## WW domain binding protein 11 (WBP11) in Equus caballus

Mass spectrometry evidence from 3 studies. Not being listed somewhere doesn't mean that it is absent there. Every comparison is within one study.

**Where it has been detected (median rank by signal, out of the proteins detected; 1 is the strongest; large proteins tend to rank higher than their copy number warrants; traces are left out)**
- articular cartilage  rank 1400 of 3000 (1 study)
- superficial digital flexor tendon  rank 2000 of 4600 (1 study)
- common digital extensor tendon  rank 1900 of 3800 (1 study)
- deep digital flexor tendon  rank 2500 of 3900 (1 study)
- right ventricle  rank 3200 of 4600 (1 study)